**Yeast cytosolic proteins captured by a phosphomimetic Tom6 cytosolic-domain peptide versus cysteine-blocked beads**

The TOM complex subunit Tom6 is phosphorylated at Ser16 in its cytosolic domain by cyclin-dependent kinase 1. To trap phosphatases that act on this site, a synthetic Tom6 cytosolic peptide was made with phosphono-difluoromethyl-alanine (Pfa), a non-hydrolysable phosphoserine mimic, at position 16 and coupled to SulfoLink beads. The beads were incubated with cytosolic fractions from Saccharomyces cerevisiae grown on glycerol and compared with cysteine-blocked control beads.

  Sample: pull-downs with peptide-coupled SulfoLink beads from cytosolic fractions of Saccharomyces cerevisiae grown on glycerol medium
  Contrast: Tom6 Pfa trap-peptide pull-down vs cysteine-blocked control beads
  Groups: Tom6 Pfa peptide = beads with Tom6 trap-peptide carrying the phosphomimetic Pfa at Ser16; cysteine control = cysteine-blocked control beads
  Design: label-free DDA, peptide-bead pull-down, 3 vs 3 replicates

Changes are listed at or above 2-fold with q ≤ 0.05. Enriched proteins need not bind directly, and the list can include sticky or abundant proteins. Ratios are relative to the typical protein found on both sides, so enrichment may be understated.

Of 1356 proteins compared, 43 were enriched.

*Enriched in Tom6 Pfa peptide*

| symbol | description | fold change | same direction in | q |
| --- | --- | --- | --- | --- |
| PSY2 | Serine/threonine-protein phosphatase 4 regulatory subunit 3 | 54-fold | 3/3 | 0.003 |
| YFR006W | Uncharacterized peptidase YFR006W | 51-fold | 3/3 | 0.0002 |
| MSN5 | Protein MSN5 | 32-fold | 3/3 | 0.002 |
| YBP1 | YAP1-binding protein 1 | 18-fold | 3/3 | 0.03 |
| CDC55 | Protein phosphatase PP2A regulatory subunit B | 12-fold | 3/3 | 0.002 |
| PDI1 | Protein disulfide-isomerase | 11-fold | 3/3 | 0.002 |
| ISN1 | IMP-specific 5'-nucleotidase 1 | 8.7-fold | 3/3 | 0.005 |
| UBP15 | Ubiquitin carboxyl-terminal hydrolase 15 | 7.1-fold | 3/3 | 0.004 |
| SSC1 | Import motor subunit, mitochondrial | 6.2-fold | 3/3 | 0.01 |
| CYC8 | General transcriptional corepressor CYC8 | 5.7-fold | 3/3 | 0.003 |
| NMD5 | Nonsense-mediated mRNA decay protein 5 | 5.5-fold | 3/3 | 0.03 |
| PPH22 | Serine/threonine-protein phosphatase PP2A-2 catalytic subunit | 5.2-fold | 3/3 | 0.002 |
| TPD3 | Protein phosphatase PP2A regulatory subunit A | 5.1-fold | 3/3 | 0.003 |
| KAR2 | Endoplasmic reticulum chaperone BiP | 4.9-fold | 3/3 | 0.003 |
| CPR1 | Peptidyl-prolyl cis-trans isomerase | 4.7-fold | 3/3 | 0.005 |
| ADH6 | NADP-dependent alcohol dehydrogenase 6 | 4.5-fold | 3/3 | 0.03 |
| KAP104 | Importin subunit beta-2 | 4.4-fold | 3/3 | 0.003 |
| SSB1 | Ribosome-associated molecular chaperone SSB1 | 4.3-fold | 3/3 | 0.003 |
| PPH21 | Serine/threonine-protein phosphatase PP2A-1 catalytic subunit | 4.3-fold | 3/3 | 0.003 |
| OPI10 | Protein OPI10 | 4.2-fold | 3/3 | 0.003 |
| SSB2 | Ribosome-associated molecular chaperone SSB2 | 4.1-fold | 3/3 | 0.006 |
| ATE1 | Arginyl-tRNA--protein transferase 1 | 3.2-fold | 3/3 | 0.006 |
| CPR5 | Peptidyl-prolyl cis-trans isomerase D | 3.1-fold | 3/3 | 0.006 |
| SXM1 | Importin beta SMX1 | 3.1-fold | 3/3 | 0.03 |
| GRE2 | NADPH-dependent methylglyoxal reductase GRE2 | 3.1-fold | 3/3 | 0.01 |
| SSA3 | Heat shock protein SSA3 | 3-fold | 3/3 | 0.006 |
| SSA4 | Heat shock protein SSA4 | 2.9-fold | 3/3 | 0.005 |
| YGR017W | Uncharacterized protein YGR017W | 2.6-fold | 3/3 | 0.01 |
| SSE1 | Heat shock protein homolog SSE1 | 2.6-fold | 3/3 | 0.009 |

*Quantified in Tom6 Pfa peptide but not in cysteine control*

| gene | name | replicates detected |
| --- | --- | --- |
| NTA1 | Protein N-terminal amidase | 3/3 |
| PPH3 | Serine/threonine-protein phosphatase 4 catalytic subunit | 3/3 |
| WHI2 | Growth regulation protein | 3/3 |
| PSY4 | Serine/threonine-protein phosphatase 4 regulatory subunit 2 | 3/3 |
| ARP6 | Actin-like protein ARP6 | 3/3 |
| FUS3 | Mitogen-activated protein kinase FUS3 | 3/3 |
| MDM20 | N-terminal acetyltransferase B complex subunit MDM20 | 3/3 |
| SWD2 | COMPASS component SWD2 | 3/3 |
| WTM2 | Transcriptional modulator WTM2 | 3/3 |
| PTC7 | Protein phosphatase 2C homolog 7, mitochondrial | 3/3 |
| MAD2 | Mitotic spindle checkpoint component MAD2 | 3/3 |
| CSM1 | Monopolin complex subunit CSM1 | 3/3 |
| PCD1 | Peroxisomal coenzyme A diphosphatase 1, peroxisomal | 3/3 |
| SDH1 | Succinate dehydrogenase [ubiquinone] flavoprotein subunit, mitochondrial | 3/3 |

The phosphomimetic peptide retains the PP4 regulatory subunits PSY2 and PSY4 with catalytic PPH3, and the PP2A scaffold TPD3, regulatory subunit CDC55 and catalytic subunits PPH21 and PPH22. Several Hsp70-family chaperones (SSB1, SSB2, SSA3, SSA4) and the Hsp110 SSE1 are also enriched, which is common for synthetic peptide baits. Enrichment reflects capture from lysate, not proof of a direct interaction.